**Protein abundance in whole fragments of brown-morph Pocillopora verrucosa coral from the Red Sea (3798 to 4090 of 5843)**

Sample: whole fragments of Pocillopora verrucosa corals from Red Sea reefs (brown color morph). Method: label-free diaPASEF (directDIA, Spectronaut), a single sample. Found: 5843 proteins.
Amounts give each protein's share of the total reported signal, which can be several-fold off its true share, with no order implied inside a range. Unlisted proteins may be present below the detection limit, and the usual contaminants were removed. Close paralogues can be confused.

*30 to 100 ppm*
gene or accession	protein name
Pver_g1.t2	Pancreatic secretory granule membrane major glycoprotein GP2 (Pancreatic zymogen granule membrane protein GP-2)
Pver_g10035.t1	NFX1-type zinc finger-containing protein 1
Pver_g10081.t1	Aerolysin (Hemolysin-3)
Pver_g10256.t1	Armadillo-like helical domain-containing protein 3
Pver_g10262.t1	Eukaryotic peptide chain release factor subunit 1 (Eukaryotic release factor 1) (eRF1)
Pver_g10324.t1	
Pver_g10456.t1	Uncharacterized protein
Pver_g1050.t1	Predicted protein
Pver_g10705.t1	DPY30 domain-containing protein 2
Pver_g10741.t1	RNA-binding protein Musashi homolog 1 (Musashi-1)
Pver_g10771.t1	OTU domain-containing protein 7A (EC 3.4.19.12) (Zinc finger protein Cezanne 2)
Pver_g10827.t1	Signal recognition particle receptor subunit beta (SR-beta) (Protein APMCF1)
Pver_g10857.t1	Protein FAM154A
Pver_g10950.t1	
Pver_g11056.t1	Very-long-chain enoyl-CoA reductase (EC 1.3.1.93) (Synaptic glycoprotein SC2) (Trans-2,3-enoyl-CoA reductase) (TER)
Pver_g11064.t1	RNA-binding protein 4B (RNA-binding motif protein 30) (RNA-binding motif protein 4B) (RNA-binding protein 30)
Pver_g1115.t1	Zinc finger protein 37 homolog (Zfp-37)
Pver_g1116.t1	Protein Wnt-4
Pver_g11173.t1	45 kDa calcium-binding protein (Cab45) (Stromal cell-derived factor 4) (SDF-4)
Pver_g1123.t2	Proto-oncogene tyrosine-protein kinase receptor Ret (EC 2.7.10.1) (Cadherin family member 12) (Proto-oncogene c-Ret)
Pver_g11325.t1	Arylsulfatase J (ASJ) (EC 3.1.6.-)
Pver_g11486.t2	
Pver_g11521.t1	Trehalase (EC 3.2.1.28) (Alpha,alpha-trehalase) (Alpha,alpha-trehalose glucohydrolase)
Pver_g11606.t2	
Pver_g11610.t1	Synaptogyrin-1
Pver_g11807.t1	Mannosyl-oligosaccharide glucosidase (EC 3.2.1.106) (Glucosidase 1) (Glycoprotein-processing glucosidase I)
Pver_g11821.t1	A disintegrin and metalloproteinase with thrombospondin motifs 12 (ADAM-TS 12) (ADAM-TS12) (ADAMTS-12) (EC 3.4.24.-)
Pver_g11834.t1	BTB/POZ domain-containing protein KCTD6
Pver_g11913.t1	cAMP-dependent protein kinase type I-alpha regulatory subunit
Pver_g12010.t1	Transmembrane protein 214-B
Pver_g12028.t1	SAP30-binding protein (Transcriptional regulator protein HCNGP)
Pver_g1221.t1	E3 ubiquitin-protein ligase DCST1 (EC 2.3.2.27) (DC-STAMP domain-containing protein 1) (RING-type E3 ubiquitin transferase)
Pver_g12248.t1	Ubiquitin-like modifier-activating enzyme 5 (Ubiquitin-activating enzyme 5)
Pver_g12256.t2	Homeodomain-interacting protein kinase 1 (EC 2.7.11.1) (Nuclear body-associated kinase 2)
Pver_g12269.t1	Mis18-binding protein 1 (Kinetochore-associated protein KNL-2 homolog)
Pver_g12280.t1	Neurobeachin (A-kinase anchor protein 550) (AKAP 550) (Protein rugose) (dAKAP550)
Pver_g12295.t1	Kinesin light chain (KLC)
Pver_g12485.t1	Calmodulin-beta (Cam B)
Pver_g12526.t1	CUB and sushi domain-containing protein 2 (CUB and sushi multiple domains protein 2)
Pver_g12599.t1	Endoplasmic reticulum resident protein 44 (ER protein 44) (ERp44) (Thioredoxin domain-containing protein 4)
Pver_g12615.t1	Dyslexia-associated protein KIAA0319
Pver_g12838.t1	Phosphatase and actin regulator 1
Pver_g12865.t1	Lactadherin (MFGM) (Milk fat globule-EGF factor 8) (MFG-E8) (SED1) (Sperm surface protein SP47) (PP47)
Pver_g12874.t1	[Protein ADP-ribosylarginine] hydrolase (ADP-ribosylarginine hydrolase) (EC 3.2.2.19) (ADP-ribose-L-arginine cleaving enzyme)
Pver_g13017.t1	Anoctamin-7 (New gene expressed in prostate homolog) (Transmembrane protein 16G)
Pver_g13065.t1	Leishmanolysin-like peptidase (EC 3.4.24.-)
Pver_g13072.t1	Uncharacterized protein
Pver_g13095.t1	Eukaryotic translation initiation factor 3 subunit A (eIF3a) (Eukaryotic translation initiation factor 3 subunit 10)
Pver_g13178.t2	Transcription initiation factor TFIID subunit 9B (Transcription initiation factor TFIID subunit 9-like) (Transcription-associated factor TAFII31L)
Pver_g13215.t1	Poly(A) polymerase alpha (PAP-alpha) (EC 2.7.7.19) (Polynucleotide adenylyltransferase alpha)
Pver_g13398.t1	La-related protein 7 (La ribonucleoprotein domain family member 7)
Pver_g13438.t1	Zinc finger protein 318 (Testicular zinc finger protein)
Pver_g13439.t1	Lethal(3)malignant brain tumor-like protein 3 (L(3)mbt-like protein 3) (MBT-1)
Pver_g13598.t1	Lactadherin (MFGM) (Milk fat globule-EGF factor 8) (MFG-E8) (SED1) (Sperm surface protein SP47) (MP47)
Pver_g1363.t1	40S ribosomal protein S24
Pver_g13739.t1	HAUS augmin-like complex subunit 1 (Coiled-coil domain-containing protein 5)
Pver_g13896.t1	Prolyl 4-hydroxylase subunit alpha-1 (4-PH alpha-1) (EC 1.14.11.2) (Procollagen-proline,2-oxoglutarate-4-dioxygenase subunit alpha-1)
Pver_g1390.t1	Eukaryotic translation initiation factor 2D (eIF2d) (Hepatocellular carcinoma-associated antigen 56) (Ligatin)
Pver_g13913.t1	
Pver_g13918.t1	Uncharacterized protein
Pver_g13924.t1	CBP80/20-dependent translation initiation factor
Pver_g14093.t1	uncharacterized protein LOC106159000
Pver_g14105.t1	SH3 domain-binding glutamic acid-rich-like protein 3
Pver_g14139.t2	Chordin-like protein 2 (Breast tumor novel factor 1) (BNF-1) (Chordin-related protein 2)
Pver_g1414.t1	Translation initiation factor eIF-2B subunit beta (S20I15) (eIF-2B GDP-GTP exchange factor subunit beta)
Pver_g14247.t1	28S ribosomal protein S17, mitochondrial (MRP-S17) (S17mt)
Pver_g14273.t1	
Pver_g14279.t1	Zinc finger protein 622 (Liver regeneration-related protein LRRG121)
Pver_g14493.t1	
Pver_g14503.t1	NHL repeat-containing protein 2
Pver_g14764.t2	DNA-damage-repair/toleration protein DRT111, chloroplastic (REQUIRED FOR SNC4-1D protein 2)
Pver_g14815.t1	Gamma-aminobutyric acid receptor subunit alpha-6 (GABA(A) receptor subunit alpha-6)
Pver_g14912.t1	Putative ammonium transporter 1
Pver_g14922.t2	Gelsolin-like protein 1 (Actin-modulator) (EWAM) (EWAM-P1)
Pver_g14934.t1	Outer dense fiber protein 3-B (Outer dense fiber of sperm tails protein 3-B) (Outer dense fiber protein 3-like)
Pver_g14986.t1	IG domain-containing protein
Pver_g15081.t1	GTP-binding protein 1
Pver_g15187.t1	Calcium-independent protein kinase C (EC 2.7.11.13) (APL II)
Pver_g15190.t1	
Pver_g15262.t1	Ubiquitin thioesterase OTU1 (EC 3.4.19.12)
Pver_g15290.t2	Transmembrane 9 superfamily member 4 (Tumor cannibalism associated protein 1)
Pver_g15343.t1	Protein transport protein Sec24C (SEC24-related protein C)
Pver_g15383.t1	Ubiquinone biosynthesis protein COQ4 homolog, mitochondrial (Coenzyme Q biosynthesis protein 4 homolog)
Pver_g15451.t1	Lethal(3)malignant brain tumor-like protein 2 (L(3)mbt-like protein 2)
Pver_g15518.t1	Vacuolar protein sorting-associated protein 45 (rVps45)
Pver_g15524.t1	ATP-dependent RNA helicase DDX42 (EC 3.6.4.13) (DEAD box protein 42)
Pver_g15716.t1	E3 ubiquitin-protein ligase TRIM71 (EC 2.3.2.27) (Protein lin-41 homolog) (RING-type E3 ubiquitin transferase TRIM71) (Tripartite motif-containing protein 71)
Pver_g15720.t2	D site-binding protein (Albumin D box-binding protein) (Albumin D-element-binding protein)
Pver_g15765.t1	Spermatogenesis-associated protein 6 (Kinesin-related protein)
Pver_g15772.t1	Sorting nexin-33 (SH3 and PX domain-containing protein 3)
Pver_g15774.t3	CUB and sushi domain-containing protein 3 (CUB and sushi multiple domains protein 3)
Pver_g15785.t1	Guanine nucleotide exchange factor MSS4 (Rab-interacting factor)
Pver_g15795.t1	Uncharacterized protein
Pver_g16014.t1	Protein FAM92A
Pver_g16030.t1	RIB43A-like with coiled-coils protein 2
Pver_g16063.t1	Protein SPT2 homolog (Protein P16H6) (SPT2 domain-containing protein 1)
Pver_g1613.t1	Xaa-Pro dipeptidase (X-Pro dipeptidase) (EC 3.4.13.9) (Imidodipeptidase) (Peptidase D) (Proline dipeptidase) (Prolidase)
Pver_g16249.t1	
Pver_g16351.t3	Uncharacterized protein
Pver_g1639.t1	A-kinase anchor protein 9
Pver_g16437.t1	Uncharacterized protein
Pver_g16564.t1	Uncharacterized protein
Pver_g16595.t1	Collagen alpha-1(IX) chain
Pver_g16606.t1	Chymotrypsinogen B (EC 3.4.21.1)
Pver_g16675.t2	NACHT, LRR and PYD domains-containing protein 12 (Monarch-1) (PYRIN-containing APAF1-like protein 7) (PYPAF7)
Pver_g16774.t1	EGF-like repeat and discoidin I-like domain-containing protein 3 (Developmentally-regulated endothelial cell locus 1 protein) (Integrin-binding protein DEL1)
Pver_g16897.t2	NFX1-type zinc finger-containing protein 1 homolog (EC 3.6.4.13)
Pver_g16958.t2	Ubiquilin-1 (Protein linking IAP with cytoskeleton 1) (PLIC-1)
Pver_g1697.t1	Tyrosine-protein phosphatase non-receptor type 23 (EC 3.1.3.48)
Pver_g17032.t1	
Pver_g1708.t1	Microspherule protein 1 (58 kDa microspherule protein) (Cell cycle-regulated factor p78) (INO80 complex subunit J) (MCRS2)
Pver_g17210.t1	Carbonic anhydrase 7 (EC 4.2.1.1) (Carbonate dehydratase VII) (Carbonic anhydrase VII) (CA-VII)
Pver_g1755.t1	Zinc finger protein 367
Pver_g17576.t1	Putative glycosyl hydrolase ecdE (EC 3.2.1.-) (Echinocandin B biosynthetic cluster protein E)
Pver_g17612.t2	BRICHOS domain-containing protein
Pver_g17659.t1	Palmitoyltransferase app (EC 2.3.1.225) (Protein approximated)
Pver_g17677.t1	
Pver_g17690.t1	L-tyrosine decarboxylase (TDC) (EC 4.1.1.25)
Pver_g17863.t1	Polyamine oxidase 1 (EC 1.5.3.14) (EC 1.5.3.15)
Pver_g17993.t1	Tetratricopeptide repeat protein 9C (TPR repeat protein 9C)
Pver_g18110.t1	Phytanoyl-CoA dioxygenase
Pver_g18244.t2	Receptor-type tyrosine-protein phosphatase F (EC 3.1.3.48)
Pver_g18391.t2	Secreted frizzled-related protein 2 (sFRP-2)
Pver_g1867.t1	Chromatin modification-related protein MEAF6 (MYST/Esa1-associated factor 6) (Esa1-associated factor 6 homolog) (Protein EAF6 homolog)
Pver_g18726.t1	Ras suppressor protein 1 (RSP-1) (Rsu-1)
Pver_g18908.t1	Tolloid-like protein 2
Pver_g18972.t1	Ubiquitin-like protein FUBI
Pver_g19162.t1	Carbohydrate sulfotransferase 11 (EC 2.8.2.5) (Chondroitin 4-O-sulfotransferase 1) (Chondroitin 4-sulfotransferase 1) (C4S-1) (C4ST-1) (C4ST1)
Pver_g19169.t1	LETM1 domain-containing protein 1 (Cervical cancer receptor) (MCC-32)
Pver_g1936.t1	Coiled-coil domain-containing protein 39
Pver_g194.t1	Sin3 histone deacetylase corepressor complex component SDS3 (Suppressor of defective silencing 3 protein homolog)
Pver_g19488.t2	Protein mono-ADP-ribosyltransferase PARP15 (EC 2.4.2.-) (ADP-ribosyltransferase diphtheria toxin-like 7) (ARTD7) (B-aggressive lymphoma protein 3) (Poly
Pver_g19621.t2	Guanylate-binding protein 6
Pver_g19973.t1	Protein NLRC5
Pver_g2.t1	Uromodulin (Tamm-Horsfall urinary glycoprotein) (THP)
Pver_g20105.t1	E3 ubiquitin-protein ligase TRIM71 (EC 2.3.2.27) (Protein lin-41 homolog) (RING-type E3 ubiquitin transferase TRIM71) (Tripartite motif-containing protein 71)
Pver_g20149.t1	Uncharacterized protein
Pver_g2016.t1	Low-density lipoprotein receptor-related protein 4 (LRP-4) (Multiple epidermal growth factor-like domains 7)
Pver_g20216.t1	Carnitinyl-CoA dehydratase (EC 4.2.1.149) (Crotonobetainyl-CoA hydratase)
Pver_g20279.t1	Uncharacterized protein
Pver_g2077.t1	Uncharacterized protein
Pver_g20807.t1	Methionine aminopeptidase 2 (MAP 2) (MetAP 2) (EC 3.4.11.18) (Initiation factor 2-associated 67 kDa glycoprotein) (p67) (p67eIF2) (Peptidase M)
Pver_g2170.t1	Endoplasmic reticulum junction formation protein lunapark-B (ER junction formation factor lunapark)
Pver_g2229.t1	S-formylglutathione hydrolase (FGH) (EC 3.1.2.12) (Esterase D)
Pver_g22807.t1	Cleft lip and palate transmembrane protein 1 homolog
Pver_g22826.t1	CUB and sushi domain-containing protein 1 (CUB and sushi multiple domains protein 1)
Pver_g22976.t1	Glutaminyl-peptide cyclotransferase (EC 2.3.2.5) (Glutaminyl cyclase) (QC) (Glutaminyl-tRNA cyclotransferase)
Pver_g22992.t2	Heterogeneous nuclear ribonucleoprotein L (hnRNP L)
Pver_g23030.t1	Uncharacterized protein
Pver_g23159.t1	Formylglycine-generating enzyme (FGE) (EC 1.8.3.7) (C-alpha-formylglycine-generating enzyme 1) (Sulfatase-modifying factor 1)
Pver_g23188.t3	Neuronal growth regulator 1 (Neurotractin)
Pver_g23364.t1	Fibrillin-1
Pver_g2347.t1	Collagen alpha-4(VI) chain
Pver_g2427.t1	Histone-binding protein RBBP4 (Retinoblastoma-binding protein 4) (RBBP-4)
Pver_g24575.t1	Alcohol dehydrogenase (EC 1.1.1.1) (ADH-T)
Pver_g2504.t1	Jouberin (Abelson helper integration site 1 protein homolog) (AHI-1)
Pver_g2536.t1.1.5de5c994	Protein jagged-1 (Jagged1) (CD antigen CD339)
Pver_g25507.t1	50S ribosomal protein L3
Pver_g2556.t1	Ran-binding protein 3 (RanBP3)
Pver_g25616.t1	
Pver_g25761.t1	
Pver_g25797.t1	NADH dehydrogenase [ubiquinone] 1 alpha subcomplex assembly factor 4 (Hormone-regulated proliferation-associated protein of 20 kDa)
Pver_g25971.t1	Glycine-rich domain-containing protein 2 (AtGRDP2)
Pver_g25989.t1	Uncharacterized protein YML079W
Pver_g26043.t1	
Pver_g26201.t1	Complement C1q subcomponent subunit B
Pver_g26295.t1	SH3 and PX domain-containing protein 2B (Factor for adipocyte differentiation 49) (Tyrosine kinase substrate with four SH3 domains)
Pver_g26325.t1	
Pver_g26331.t1	ADAMTS-like protein 1 (ADAMTSL-1) (Punctin-1)
Pver_g26373.t1	
Pver_g26414.t2	Vacuolar protein sorting-associated protein 13C
Pver_g26698.t1	Fibropellin-1 (Epidermal growth factor-related protein 1) (Fibropellin-I) (SpEGF I) (UEGF-1)
Pver_g2698.t1	Ninein-like protein
Pver_g2771.t1	GRIP and coiled-coil domain-containing protein 1 (Golgi coiled-coil protein 1)
Pver_g2782.t1	Cytoskeleton-associated protein 5 (Colonic and hepatic tumor overexpressed gene protein) (Ch-TOG)
Pver_g2869.t1	Cytosolic 10-formyltetrahydrofolate dehydrogenase (10-FTHFDH) (FDH) (EC 1.5.1.6) (Aldehyde dehydrogenase family 1 member L1)
Pver_g2987.t1	TATA element modulatory factor (TMF) (Androgen receptor coactivator 160 kDa protein) (Androgen receptor-associated protein of 160 kDa)
Pver_g3031.t1	Uncharacterized protein
Pver_g3079.t1	Radial spoke head 14 homolog (Rhabdoid tumor deletion region protein 1)
Pver_g31.t1	Methyltransferase-like protein 17, mitochondrial (EC 2.1.1.-) (Methyltransferase 11 domain-containing protein 1) (Protein RSM22 homolog, mitochondrial)
Pver_g3133.t1	
Pver_g3175.t1	
Pver_g3193.t1	KRR1 small subunit processome component homolog (KRR-R motif-containing protein 1) (Protein dribble)
Pver_g3201.t1	Zinc metalloproteinase nas-15 (EC 3.4.24.-) (Nematode astacin 15)
Pver_g3272.t1	Carboxypeptidase A2 (EC 3.4.17.15)
Pver_g3297.t1	Thioredoxin-like protein 1 (32 kDa thioredoxin-related protein)
Pver_g3316.t1	Selenide, water dikinase 2 (EC 2.7.9.3) (Selenium donor protein 2) (Selenophosphate synthase 2)
Pver_g3400.t1	Neural proliferation differentiation and control protein 1 (NPDC-1)
Pver_g3469.t1	
Pver_g3529.t2	Basigin
Pver_g3590.t1	
Pver_g3680.t1	Pre-mRNA-splicing factor SLU7
Pver_g3709.t1	Intraflagellar transport protein 172 homolog
Pver_g374.t1	Malonate--CoA ligase ACSF3, mitochondrial (EC 6.2.1.n3) (Acyl-CoA synthetase family member 3)
Pver_g3843.t1	CUB and peptidase domain-containing protein 1
Pver_g3859.t1	ZP domain-containing protein
Pver_g3903.t2	Dorsal-ventral patterning tolloid-like protein 1 (EC 3.4.24.-) (Mini fin protein)
Pver_g3910.t2	
Pver_g4037.t1	
Pver_g4274.t1	Multiple epidermal growth factor-like domains protein 6 (Multiple EGF-like domains protein 6) (Epidermal growth factor-like protein 3) (EGF-like protein 3)
Pver_g440.t1	Sodium- and chloride-dependent GABA transporter 2 (GAT-2) (Solute carrier family 6 member 13)
Pver_g4451.t1	Phosphatidylethanolamine-binding protein 4 (PEBP-4)
Pver_g4463.t1	Ubiquitin carboxyl-terminal hydrolase 47 (EC 3.4.19.12) (Deubiquitinating enzyme 47) (Ubiquitin thioesterase 47) (Ubiquitin-specific-processing protease 47)
Pver_g4537.t1	Replication termination factor 2 (RTF2) (Replication termination factor 2 domain-containing protein 1)
Pver_g4722.t1	
Pver_g4927.t2	LIM domain and actin-binding protein 1 (Epithelial protein lost in neoplasm)
Pver_g4949.t1	Predicted protein
Pver_g4980.t2	Integrator complex subunit 9 homolog
Pver_g4987.t2	Protein Red (Cytokine IK) (IK factor)
Pver_g5057.t1	Out at first protein
Pver_g5089.t1.1.5de5c9d9	G-protein-signaling modulator 2 (Mosaic protein LGN)
Pver_g5121.t1	EGF-like repeat and discoidin I-like domain-containing protein 3 (Developmentally-regulated endothelial cell locus 1 protein) (Integrin-binding protein DEL1)
Pver_g5237.t1	
Pver_g5255.t1	Vesicle transport through interaction with t-SNAREs homolog 1B
Pver_g5348.t1	Serine/threonine-protein kinase Nek4 (EC 2.7.11.1) (NimA-related protein kinase 4) (OsNek4)
Pver_g5378.t2	Spastin (EC 5.6.1.1)
Pver_g5388.t1	Kinesin-like protein KIF6
Pver_g5494.t1	Uncharacterized protein
Pver_g5574.t1	
Pver_g5674.t2	Interferon-stimulated 20 kDa exonuclease-like 2 (EC 3.1.-.-)
Pver_g569.t1	Collagen alpha-1(IV) chain
Pver_g575.t1	PWWP domain-containing DNA repair factor 3A (PWWP3A) (Mutated melanoma-associated antigen 1) (MUM-1) (PWWP domain-containing protein MUM1)
Pver_g5768.t2	Basement membrane-specific heparan sulfate proteoglycan core protein (HSPG) (Perlecan) (PLC)
Pver_g5852.t1	Clustered mitochondria protein homolog
Pver_g6038.t1	Serine/threonine-protein kinase Nek1 (EC 2.7.11.1) (Never in mitosis A-related kinase 1) (NimA-related protein kinase 1) (Renal carcinoma antigen NY-REN-55)
Pver_g6060.t1	Synaptotagmin-14 (Synaptotagmin XIV) (SytXIV)
Pver_g6139.t1	HIV Tat-specific factor 1 (Tat-SF1)
Pver_g6196.t1	
Pver_g6227.t1	Dynein regulatory complex protein 10 (IQ domain-containing protein D)
Pver_g6252.t1	
Pver_g6317.t1	Sperm surface protein Sp17 (Sperm autoantigenic protein 17)
Pver_g6356.t1	B-cell receptor-associated protein 31 (BCR-associated protein 31) (Bap31) (6C6-AG tumor-associated antigen) (Protein CDM) (p28)
Pver_g6448.t1	Caspase-2 (CASP-2) (EC 3.4.22.55) (Neural precursor cell expressed developmentally down-regulated protein 2) (NEDD-2) (Protease ICH-1)
Pver_g652.t1	Dimodular nonribosomal peptide synthase
Pver_g6660.t1	Myosin-2 essential light chain (Myosin II essential light chain) (Non-muscle myosin essential light chain)
Pver_g6710.t1	
Pver_g6729.t1	RNA polymerase II subunit A C-terminal domain phosphatase (EC 3.1.3.16) (TFIIF-associating CTD phosphatase)
Pver_g7.t1	Fibropellin-1 (Epidermal growth factor-related protein 1) (Fibropellin-I) (SpEGF I) (UEGF-1)
Pver_g701.t1	Arrestin domain-containing protein 1 (Alpha-arrestin 1)
Pver_g7076.t1	Bromodomain-containing protein 9
Pver_g7084.t2	Calretinin (CR)
Pver_g7168.t1	Neuferricin (Cytochrome b5 domain-containing protein 2)
Pver_g7198.t3	Protein jagged-1a (Jagged1) (Jagged1a)
Pver_g7220.t1	Gametocyte-specific factor 1 (Protein FAM112B)
Pver_g7233.t2	mRNA cap guanine-N7 methyltransferase (EC 2.1.1.56) (RG7MT1) (mRNA (guanine-N(7)-)-methyltransferase) (mRNA cap methyltransferase)
Pver_g7277.t2	Protein TASOR (Transgene activation suppressor protein)
Pver_g7355.t1	Oxysterol-binding protein-related protein 9 (ORP-9) (OSBP-related protein 9)
Pver_g7395.t1	Arylsulfatase B (ASB) (EC 3.1.6.12) (N-acetylgalactosamine-4-sulfatase) (G4S)
Pver_g7398.t1	Ubiquitin-like protein ATG12 (Autophagy-related protein 12) (APG12-like)
Pver_g74.t1	Focal adhesion kinase 1 (FADK 1) (EC 2.7.10.2) (Focal adhesion kinase-related nonkinase) (FRNK) (Protein-tyrosine kinase 2) (p125FAK) (pp125FAK)
Pver_g7443.t1	WD repeat-containing protein 44
Pver_g7500.t1	Adenylyl cyclase-associated protein 2 (CAP 2)
Pver_g7580.t1	Apoptosis-inducing factor 3 (EC 1.-.-.-) (Apoptosis-inducing factor-like protein)
Pver_g7710.t2	Wnt inhibitory factor 1 (WIF-1)
Pver_g7803.t1	Isopentenyl-diphosphate Delta-isomerase 1 (EC 5.3.3.2) (Isopentenyl pyrophosphate isomerase 1) (IPP isomerase 1) (IPPI1)
Pver_g7809.t1	MIEAP domain-containing protein
Pver_g7837.t1	Serine/threonine/tyrosine-protein kinase HT1 (EC 2.7.10.1) (EC 2.7.11.1) (High leaf temperature protein 1)
Pver_g7880.t1	NACHT, LRR and PYD domains-containing protein 14 (Nucleotide-binding oligomerization domain protein 5)
Pver_g799.t1	
Pver_g8018.t1	Uncharacterized protein
Pver_g8023.t1	Uncharacterized protein
Pver_g8228.t1	RNA polymerase-associated protein Rtf1 (dRtf1)
Pver_g8248.t1	Small integral membrane protein 20 (Mitochondrial translation regulation assembly intermediate of cytochrome c oxidase protein of 7 kDa) (MITRAC7)
Pver_g8400.t1	Peroxidasin homolog (EC 1.11.1.7)
Pver_g8415.t1	3 beta-hydroxysteroid dehydrogenase/Delta 5-->4-isomerase type 2 (3 beta-hydroxysteroid dehydrogenase/Delta 5-->4-isomerase type II) (3-beta-HSD II)
Pver_g8488.t1	
Pver_g8520.t2	Synapsin-2 (Synapsin II)
Pver_g8524.t2	Synapsin-2 (Synapsin II)
Pver_g8591.t1	Cobalamin binding intrinsic factor (Gastric intrinsic factor) (Intrinsic factor) (IF) (INF) (Pancreatic intrinsic factor)
Pver_g8705.t1	Protein sidekick-1
Pver_g877.t1	Peroxisome biogenesis factor 1 (Peroxin-1)
Pver_g8793.t1	Protocadherin-1 (Cadherin-like protein 1) (Protocadherin-42) (PC42)
Pver_g8892.t1	Ras-related protein Rab-34
Pver_g8941.t1	BTB/POZ domain-containing protein KCTD6
Pver_g8960.t1	Metastasis-associated protein MTA1
Pver_g8989.t1	Complex I assembly factor ACAD9, mitochondrial (Acyl-CoA dehydrogenase family member 9) (ACAD-9) (EC 1.3.8.-)
Pver_g8990.t1	Protein MON2 homolog
Pver_g9005.t1	Uncharacterized protein
Pver_g9034.t1	Uncharacterized protein
Pver_g9107.t1	Coiled-coil domain-containing protein 151
Pver_g919.t1	Glutathione peroxidase (GPX) (EC 1.11.1.9)
Pver_g9293.t2	Beta-hexosaminidase (EC 3.2.1.52) (Beta-N-acetylhexosaminidase) (Chitobiase) (N-acetyl-beta-glucosaminidase)
Pver_g9323.t1	Syntaxin-16 (Syn16)
Pver_g9382.t2	Zinc finger CCHC domain-containing protein 24
Pver_g9385.t1	
Pver_g941.t1	Collagen alpha-2(I) chain (Alpha-2 type I collagen)
Pver_g9464.t2	Uncharacterized protein MJ1628
Pver_g9496.t1	
Pver_g9531.t2	SR-related and CTD-associated factor 8 (CDC5L complex-associated protein 7) (RNA-binding motif protein 16)
Pver_g9574.t1	
Pver_g9604.t1	26S proteasome non-ATPase regulatory subunit 4 (26S proteasome regulatory subunit RPN10)
Pver_g9883.t1	
Pver_novel_model_668_5de57afd	